# Bos taurus VPS33B, Vacuolar protein sorting-associated protein 33B

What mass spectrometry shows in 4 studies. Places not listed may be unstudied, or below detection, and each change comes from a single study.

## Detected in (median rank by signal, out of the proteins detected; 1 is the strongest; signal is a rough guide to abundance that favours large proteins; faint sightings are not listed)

arcuate nucleus	no. 1500 of 4300 (1 study)
kidney	no. 2000 of 5200 (1 study)
MDBK cells	no. 2100 of 3100 (1 study)
MDBK cells (Bos taurus with Caprine alphaherpesvirus 1)	no. 2200 of 3100 (1 study)
granulosa cells	no. 2600 of 4100 (1 study)